Equus caballus Heparan sulfate proteoglycan 2 (HSPG2) [A0A3Q2HT74]

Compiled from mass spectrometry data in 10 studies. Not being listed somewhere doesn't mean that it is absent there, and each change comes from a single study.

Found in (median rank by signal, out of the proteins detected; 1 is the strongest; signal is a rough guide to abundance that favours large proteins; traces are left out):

* superficial digital flexor tendon	no. 89 of 4600 (1 study)
* deep digital flexor tendon	no. 92 of 3900 (1 study)
* common digital extensor tendon	no. 100 of 3800 (1 study)
* articular cartilage	no. 100 of 3000 (1 study)
* dental pulp	no. 56 of 880 (1 study)
* right ventricle	no. 190 of 4600 (1 study)
* myofibroblasts	no. 230 of 3200 (1 study)
* left ventricle	no. 270 of 3600 (2 studies, 180 to 360)
* right atrium	no. 310 of 3900 (2 studies, 230 to 380)
* left atrium	no. 330 of 3100 (3 studies, 260 to 340)
* synovial fluid	no. 250 of 670 (1 study)

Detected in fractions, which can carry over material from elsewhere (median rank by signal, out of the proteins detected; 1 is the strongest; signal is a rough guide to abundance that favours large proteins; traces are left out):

* co-culture, culture medium	no. 3 of 600 (1 study)
* myofibroblasts, culture medium	no. 4 of 610 (1 study)
* superficial digital flexor tendon, interfascicular matrix	no. 19 of 370 (1 study)
* blood plasma, depleted of abundant proteins	no. 98 of 930 (1 study)
* endometrial mesenchymal stem cells, culture medium	no. 63 of 230 (1 study)